# Drap1 (Dr1-associated corepressor) in Mus musculus [Q9D6N5]

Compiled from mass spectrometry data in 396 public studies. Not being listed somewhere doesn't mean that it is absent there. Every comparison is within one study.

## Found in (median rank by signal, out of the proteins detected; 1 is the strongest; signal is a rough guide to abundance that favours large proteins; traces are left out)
• cortical GFP-negative cells [rank 300 of 4700 (1 study)]
• round spermatids [rank 500 of 6100 (2 studies, 460 to 540)]
• mast cells [rank 530 of 6600 (1 study)]
• calvarial osteoblasts [rank 490 of 4800 (1 study)]
• pluripotent stem cells [rank 970 of 7000 (1 study)]
• testis [rank 1000 of 5900 (7 studies, 550 to 4500)]
• MEF cells [rank 940 of 5100 (1 study)]
• primary myoblasts [rank 1100 of 6000 (1 study)]
• mIMCD3 cells [rank 1000 of 5400 (1 study)]
• peritoneal macrophages [rank 1200 of 6800 (1 study)]
• Hoxb8 progenitor cells [rank 1200 of 4800 (1 study)]
• lung adenocarcinoma cells [rank 1300 of 5500 (1 study)]
• neural stem cells [rank 1100 of 4000 (3 studies, 990 to 2600)]
• mini-oocytes [rank 1300 of 6000 (1 study)]
• thymus [rank 1600 of 7800 (3 studies, 1600 to 2000)]
• intestine [rank 1600 of 7800 (2 studies)]
• splenic red pulp macrophages [rank 1500 of 6400 (1 study)]
• microglia [rank 1500 of 6100 (8 studies, middle half 940 to 2200)]
• marginal zone B cells [rank 1300 of 4900 (1 study)]
• splenic marginal zone B cells [rank 1300 of 4900 (1 study)]
• pancreatic cancer cells [rank 1600 of 7100 (1 study)]
• CD4+ T cells [rank 1600 of 6600 (8 studies, middle half 1400 to 2200)]
• pancreatic cancer organoids [rank 1400 of 5100 (1 study)]
• cultured microglia [rank 1800 of 7000 (1 study)]
• retina [rank 1400 of 4600 (6 studies, 920 to 1900)]
• inhibitory forebrain neurons [rank 1300 of 3800 (1 study)]
• kidney glomerulus [rank 2000 of 8800 (1 study)]
• peritoneal exudate cells [rank 1500 of 4700 (1 study)]
• spinal cord stem cell cultures [rank 2000 of 7700 (1 study)]
• γδT17 cells [rank 1800 of 6100 (1 study)]
• LLC cells [rank 1700 of 5500 (1 study)]
• gonadal white adipocytes [rank 2100 of 7600 (1 study)]
• RAW264.7 cells [rank 1700 of 5100 (4 studies, 770 to 2400)]
• femur [rank 1900 of 6200 (1 study)]
• naive CD8+ T cells [rank 1700 of 4700 (2 studies, 1400 to 1900)]
• pelvis [rank 1900 of 6100 (1 study)]
• cancer-associated fibroblasts [rank 1800 of 5500 (1 study)]
• spleen B cells [rank 1900 of 5900 (2 studies, 1800 to 2000)]
• natural killer cells [rank 1700 of 4600 (1 study)]
• CD8+ T cells [rank 2100 of 6800 (12 studies, middle half 1800 to 2700)]
• neural retina [rank 2000 of 6200 (2 studies, 1100 to 3000)]
• preMegE bone marrow progenitors [rank 1600 of 4200 (1 study)]
• podocytes [rank 2200 of 7400 (1 study)]
• neocortex [rank 1800 of 5100 (1 study)]
• LSK hematopoietic stem and progenitor cells [rank 1000 of 1500 (1 study)]
• forearm bone [rank 2100 of 6400 (1 study)]
• dentate gyrus granule cell layer [rank 1600 of 3700 (1 study)]
• preCFU-E bone marrow progenitors [rank 1700 of 4400 (1 study)]
• glomeruli [rank 2600 of 9700 (1 study)]
• lung tumor-derived cells [rank 1100 of 1800 (1 study)]
• activated B cells [rank 2300 of 7800 (2 studies, 2100 to 2600)]
• spinal cord macrophages [rank 2400 of 8400 (1 study)]
• leukemia stem cells [rank 2100 of 6100 (2 studies, 1900 to 2200)]
• spleen [rank 2200 of 7000 (10 studies, middle half 2000 to 2600)]
• spleen T cells [rank 1500 of 3300 (1 study)]
• BV-2 cells [rank 2300 of 7100 (2 studies, 2000 to 2500)]
• ML-1 cells [rank 2300 of 7000 (1 study)]
• peritoneal mast cells [rank 1800 of 4700 (1 study)]
• AML12 cells [rank 2100 of 5800 (2 studies, 1800 to 2300)]
• E0771 cells [rank 2100 of 6000 (1 study)]
• bEnd.3 cells [rank 2000 of 5300 (2 studies, 1700 to 2200)]
• hematopoietic progenitor cells [rank 2200 of 6600 (1 study)]
• CGR8 cells [rank 2100 of 6000 (1 study)]
• alveolar macrophages [rank 1700 of 4000 (1 study)]
• hippocampal CA pyramidal cell layer [rank 1700 of 3800 (1 study)]
• small intestine epithelium [rank 2000 of 4900 (1 study)]
• colon [rank 2600 of 8200 (4 studies, 2100 to 4000)]
• spermatogonia [rank 2000 of 4600 (1 study)]
• cerebellum [rank 2300 of 6300 (6 studies, 1500 to 4100)]
• muscle stem cells [rank 2200 of 5900 (2 studies, 1900 to 2600)]
• bone marrow [rank 2300 of 6200 (3 studies, 1500 to 2500)]
• lineage-negative bone marrow cells [rank 1900 of 4000 (1 study)]
• bone marrow pro/pre-B cells [rank 1900 of 4200 (1 study)]
• IMG microglial cells [rank 2700 of 7700 (2 studies, 2400 to 2900)]
• oocytes [rank 1800 of 3700 (3 studies, 1300 to 3500)]
• naive CD4+ T cells [rank 1800 of 3500 (2 studies, 1400 to 2200)]
• induced regulatory T cells [rank 1900 of 3800 (1 study)]
• iKras PDAC cells [rank 2200 of 5100 (1 study)]
• Ba/F3 cells [rank 2200 of 4900 (3 studies, 1800 to 2400)]
• intestinal organoids [rank 2000 of 4400 (2 studies, 1800 to 2300)]
• oocytes and preimplantation embryos [rank 1600 of 2600 (1 study)]
• blood progenitor cells [rank 2800 of 8300 (1 study)]
• pancreatic epithelial cells [rank 2300 of 5400 (1 study)]
• soleus muscle [rank 2000 of 4200 (3 studies, 950 to 2700)]
• macrophages [rank 2300 of 5500 (2 studies, 2200 to 2500)]
• skeletal muscle [rank 2300 of 5200 (4 studies, 2000 to 2900)]
• Hoxb8-derived neutrophils [rank 2000 of 3900 (1 study)]
• CLU177 cells [rank 2100 of 4100 (1 study)]
• cytotoxic T cells [rank 2600 of 6600 (5 studies, 2500 to 3800)]
• immortalized bone marrow-derived macrophages [rank 2100 of 3900 (4 studies, 1200 to 3000)]
• embryonic fibroblasts [rank 2600 of 6400 (19 studies, middle half 2100 to 3000)]
• C2C12 myotubes [rank 2400 of 5400 (2 studies, 1600 to 3200)]
• glomerulus [rank 2400 of 5100 (4 studies, 640 to 2700)]
• embryonic cerebral cortex [rank 2600 of 6200 (2 studies, 1700 to 3500)]
• B cells [rank 2700 of 6800 (2 studies, 2200 to 3300)]
• T cells [rank 2800 of 6800 (2 studies, 2200 to 3300)]
• AML cells [rank 2500 of 5600 (1 study)]
• kidney [rank 2700 of 6300 (10 studies, middle half 2400 to 3600)]
• B16 cells [rank 2500 of 5600 (1 study)]
• Hoxb8-derived macrophages [rank 2200 of 4300 (1 study)]
• aorta [rank 2200 of 4200 (2 studies, 1900 to 2500)]
• embryonic stem cells [rank 2400 of 5000 (24 studies, middle half 1600 to 2700)]
• subcutaneous white adipose tissue [rank 2700 of 6100 (3 studies, 2200 to 3400)]
• glomerular endothelial cells [rank 2200 of 4000 (1 study)]
• adipose tissue [rank 2700 of 6500 (1 study)]
• visceral adipose tissue [rank 2700 of 6300 (2 studies, 1600 to 3800)]
• subcutaneous adipose tissue [rank 2700 of 6200 (2 studies, 1300 to 4200)]
• BMA3.1A7 cells [rank 2600 of 5500 (1 study)]
• MutuDC cells [rank 2800 of 6400 (1 study)]
• Hepa 1-6 cells [rank 2700 of 6100 (2 studies, 1400 to 4100)]
• NCU10K cells [rank 2100 of 3600 (1 study)]
• neuroblastoma tumor [rank 3200 of 8200 (2 studies, 2100 to 4300)]
• MII oocytes [rank 2500 of 5200 (2 studies, 1900 to 3200)]
• bone marrow-derived macrophages [rank 2800 of 6300 (6 studies, 2000 to 3500)]
• NIH-3T3 cells [rank 2600 of 5300 (6 studies, 1100 to 3100)]
• full-grown oocytes [rank 2300 of 4200 (1 study)]
• hypothalamus [rank 2800 of 6300 (3 studies, 2000 to 4200)]
• C2C12 cells [rank 2800 of 6100 (2 studies, 2100 to 3500)]
• pancreatic islets [rank 3100 of 7200 (4 studies, 1300 to 4800)]
• brown adipose tissue [rank 2800 of 6000 (4 studies, 2000 to 3700)]
• small cell lung cancer cells [rank 2800 of 5700 (1 study)]
• head [rank 2800 of 5800 (1 study)]
• ovary [rank 3300 of 7900 (1 study)]
• sublingual gland [rank 2300 of 3900 (1 study)]
• gastruloids [rank 2600 of 5000 (1 study)]
• preosteoclasts [rank 2800 of 5600 (1 study)]
• blood myeloid cells [rank 2900 of 6000 (1 study)]
• nucleus accumbens [rank 2800 of 5400 (1 study)]
• peripheral nerve [rank 2100 of 2900 (1 study)]
• epididymal white adipose tissue [rank 3100 of 6700 (2 studies, 2700 to 3500)]
• activated splenocytes [rank 2700 of 5000 (1 study)]
• kidney medullary cells [rank 2500 of 4200 (1 study)]
• skin fibroblasts [rank 2800 of 5400 (1 study)]
• cardiac outflow tract [rank 3000 of 6200 (1 study)]
• forepaw [rank 2300 of 3500 (1 study)]
• cortical neurons [rank 3100 of 6500 (4 studies, 2100 to 3400)]
• distal colon [rank 3000 of 6000 (1 study)]
• dorsal root ganglion [rank 3600 of 8800 (2 studies, 3600 to 3700)]
• fibroblasts [rank 3100 of 6400 (2 studies, 2700 to 3500)]
• thoracic aorta [rank 3500 of 7900 (1 study)]
• large intestine [rank 3300 of 7300 (1 study)]
• anterior presomitic mesoderm [rank 3400 of 7500 (1 study)]
• lens [rank 2200 of 3200 (1 study)]
• hippocampus [rank 2900 of 5500 (14 studies, middle half 2500 to 3300)]
• pancreas [rank 3400 of 7400 (2 studies, 3300 to 3500)]
• stomach [rank 3500 of 7700 (2 studies, 2800 to 4200)]
• GT1-7 cells [rank 2400 of 3700 (1 study)]
• proximal colon [rank 3100 of 5900 (1 study)]
• hippocampal neurons [rank 3400 of 7300 (2 studies, 3000 to 3800)]
• mesangial cells [rank 2400 of 3500 (1 study)]
• left ventricle [rank 2800 of 4900 (3 studies, 2300 to 3200)]
• ileum [rank 3100 of 6100 (1 study)]
• somites [rank 3500 of 7500 (1 study)]
• tenocytes [rank 3200 of 6200 (1 study)]
• forebrain excitatory neurons [rank 2800 of 4700 (1 study)]
• cerebral cortex [rank 3300 of 6500 (4 studies, 2600 to 4900)]
• lung [rank 3200 of 6400 (12 studies, middle half 2900 to 3900)]
• submandibular gland [rank 2500 of 3900 (1 study)]
• lung neutrophils [rank 2600 of 4200 (1 study)]
• bone marrow neutrophils [rank 2500 of 3800 (2 studies, 2400 to 2700)]
• bone marrow monocytes [rank 2600 of 4100 (1 study)]
• cortex [rank 3400 of 6700 (1 study)]
• liver [rank 3300 of 6400 (29 studies, middle half 2800 to 3900)]
• T-cell blasts [rank 2700 of 4100 (1 study)]
• liver-recruited macrophages [rank 2800 of 4600 (1 study)]
• lymph node T cells [rank 3500 of 7000 (1 study)]
• J774A.1 cells [rank 3300 of 5900 (1 study)]
• heart [rank 3000 of 4900 (11 studies, middle half 2200 to 3300)]
• brain [rank 3400 of 6300 (18 studies, middle half 2500 to 4000)]
• B16-F10 cells [rank 3700 of 7400 (1 study)]
• striatum [rank 3400 of 6100 (2 studies, 3300 to 3500)]
• embryo [rank 3300 of 5700 (1 study)]
• sciatic nerve [rank 3700 of 7000 (3 studies, 2200 to 4500)]
• embryo head [rank 3800 of 7400 (1 study)]
• right atrium [rank 3300 of 5500 (2 studies, 3100 to 3500)]
• activated CD4+ T cells [rank 3000 of 4400 (1 study)]
• brain endothelial cells [rank 3300 of 5500 (3 studies, 880 to 3500)]
• forebrain [rank 3900 of 7600 (1 study)]
• intestinal epithelial cells [rank 3900 of 7300 (1 study)]
• posterior presomitic mesoderm [rank 3900 of 7400 (1 study)]
• small intestine [rank 3500 of 6000 (2 studies, 2800 to 4300)]
• left atrium [rank 3300 of 5300 (2 studies, 3300 to 3400)]
• lung fibroblasts [rank 3900 of 7100 (1 study)]
• astrocytes [rank 3700 of 6200 (1 study)]
• right ventricle [rank 3300 of 5000 (2 studies, 3200 to 3500)]
• heart left ventricle [rank 3400 of 5000 (1 study)]
• liver sinusoidal endothelial cells [rank 3800 of 6500 (1 study)]
• hepatocytes [rank 3600 of 5800 (2 studies, 2000 to 5200)]
• colon (Mus musculus with Citrobacter rodentium) [rank 3300 of 4700 (1 study)]
• immortalized macrophages [rank 3400 of 4900 (1 study)]
• N9 microglia [rank 3800 of 6300 (1 study)]
• spermatocytes [rank 4000 of 7000 (1 study)]
• kidney tubules [rank 3800 of 6100 (2 studies, 3500 to 4000)]
• cortical neurons (Mus musculus with West Nile virus) [rank 3400 of 4800 (1 study)]
• diaphragm [rank 3800 of 6100 (1 study)]
• gonadal adipose tissue [rank 4100 of 6400 (1 study)]
• colon epithelial cells [rank 4300 of 6800 (3 studies, 2700 to 4400)]
• colon epithelium (Mus musculus with Citrobacter rodentium) [rank 4200 of 6300 (1 study)]
• hepatoma cells [rank 5100 of 8600 (1 study)]
• thalamus [rank 5300 of 8800 (1 study)]
• Th2 cells [rank 4800 of 7200 (2 studies)]
• primary neurons [rank 6400 of 9200 (1 study)]

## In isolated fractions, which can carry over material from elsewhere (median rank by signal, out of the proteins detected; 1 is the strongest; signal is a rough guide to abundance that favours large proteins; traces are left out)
• embryonic stem cells, chromatin [rank 480 of 4200 (3 studies, 390 to 1400)]
• bone marrow, cytoplasm [rank 1000 of 7300 (1 study)]
• brain microvessels, microvascular fragments [rank 1200 of 9100 (1 study)]
• mesothelial cells, cytosol [rank 860 of 4200 (1 study)]
• bone marrow neutrophils, neutrophil extracellular traps (Mus musculus with SFTS virus) [rank 960 of 4200 (1 study)]
• bone marrow neutrophils, neutrophil extracellular traps [rank 1100 of 4600 (1 study)]
• pluripotent stem cells, chromatin [rank 1200 of 5600 (1 study)]
• stem cells, chromatin [rank 1200 of 4300 (1 study)]
• small intestinal epithelial cells, cytosol [rank 1300 of 4900 (1 study)]
• embryonic stem cells, nucleus [rank 1700 of 6700 (1 study)]
• gonadal white adipocytes, culture medium [rank 1800 of 6900 (1 study)]
• hippocampus, cytosol [rank 2000 of 7800 (1 study)]
• cerebral cortex, cytosol [rank 2100 of 8200 (1 study)]
• bone marrow, membranes [rank 2500 of 8500 (1 study)]

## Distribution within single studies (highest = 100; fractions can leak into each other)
• microglia 100, cultured microglia 20, BV-2 cells 17
• bone marrow 100, spleen 99, small intestine 77, large intestine 72, down to liver 31
• dorsal root ganglion 100, dorsal spinal cord 97, sciatic nerve 42

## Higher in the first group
• primary B cells from mouse lymph nodes | activated vs naive | 1.6x (n=3)
• chromatin purified by SPACE from 46C mouse embryonic stem cells | 2i + LIF medium vs serum + LIF medium | 2x (n=2)
• intestinal epithelial cells isolated from the colon of mice | wild-type Citrobacter rodentium infection vs uninfected | 1.3x (n=2)
• kidney of adult male C57Bl6 mice | 30% caloric restriction vs ad libitum feeding, both with vehicle | quantified only in restriction + vehicle (n=5)
• oocyte-like cells (mini-oocytes) induced in culture from mouse embryonic stem cells vs fully grown oocytes collected from ovaries of mice | 4F mini-oocytes (day 21) vs in vivo fully grown oocytes | 2.5x (n=3)
• MutuDC dendritic cell line from mouse | CpG vs mock | 1.5x (n=3)
• right ventricle of mice | Pkp2 conditional knockout vs control | 1.5x (n=5)
• sorted male germ cells from mouse testis | round spermatids vs late diplotene spermatocytes | 1.7x (n=3)
• sorted male germ cells from mouse testis | early diplotene vs late pachytene spermatocytes | 3.8x (n=3)

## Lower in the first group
• membrane fraction of bone marrow cells from INR leukemic mice co-cultured with bone marrow endothelial cells | Compound 27 Elovl1 inhibitor (7 days) vs vehicle | 2.2x (n=3)
• brain of C57BL/6J mice | 4 weeks vs 1 week of age | 1.7x (n=9)
• primary CD4+ T cells from mice transduced with an empty vector | CD3/CD28 activation for 48 h vs non-stimulated, empty vector | 2.1x (n=4)
• mouse embryonic fibroblasts and early iPSC colonies during reprogramming with Yamanaka factors | CYLD-deficient vs wild-type, day 3 of reprogramming | 1.5x (n=3)
• mouse embryonic fibroblasts and early iPSC colonies during reprogramming with Yamanaka factors | CYLD-deficient vs wild-type, day 4 of reprogramming | 2.3x (n=3)
• mouse E14Tg2a embryonic stem cells | 2iL to serum/LIF for 7 days vs 2iL | 1.6x (n=3)
• neutrophils differentiated from mouse Hoxb8 cells for 4 days vs mouse Hoxb8 cell-derived progenitors, before differentiation | day 4 neutrophils vs day 0 progenitors, control cells | 1.9x (n=3)
• quiescent primary lung fibroblasts from mice, grown to confluence in culture | 32 °C vs 37 °C, both in 350 mOsm/l medium | 1.4x (n=2)
• mouse embryonic fibroblast (MEF) cells | osmotic stress (sucrose 450 mosm/L, 24 h) vs control medium, both mock transfected | 2.3x (n=5)
• mouse embryonic fibroblast (MEF) cells | osmotic stress (sucrose 450 mosm/L, 24 h) vs control medium, both Bpgm knockdown | 1.8x (n=5)
• NIH 3T3 mouse fibroblasts embedded in 3D collagen type I matrices | anoxia vs normoxia, both in stiff collagen matrix | 1.8x (n=3)
• oocytes isolated from mouse ovaries | postnatal day 15 vs day 10 | 1.9x (n=6)
• testis of 11-month-old male mice | human aromatase overexpression (AROM+) vs wild type | 2.3x (n=3)
• testes of adult mice | Mov10l1 conditional knockout vs littermate control | 1.6x (n=5)
• testis of six-week-old male C57 mice | NHWD870 (4 mg/kg, 3 weeks) vs untreated | 1.4x (n=3)

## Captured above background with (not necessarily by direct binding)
• immunoprecipitates from the cytoplasmic fraction of mouse B16 melanoma cells | anti-EZH2 pull-down vs IgG control | quantified only in EZH2 IP (n=3)
• immunoprecipitates from E11.5 mouse embryos | IFT140 pull-down vs GFP control pull-down, in wild-type embryos | 5.7x (n=6)
• nucleic acid affinity pull-downs from lysates of mouse RAW 264.7 macrophages | double-stranded ISD vs single-stranded ISD DNA | quantified only in dsISD DNA (n=4)

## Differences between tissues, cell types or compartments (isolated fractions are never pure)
• Mus musculus | liver vs brain | 1.3x lower (n=2)
• mouse neural stem cells | nucleus vs whole cell input | 1.7x lower (n=4)
• mouse neural stem cells | nucleus vs cytosol | 2x lower (n=4)
• Mus musculus | outer nuclear layer vs photoreceptor segments, in control mice | 6.9x higher (n=6)
• heart tissue of mice | right atrium vs right ventricle | 1.7x higher (n=3)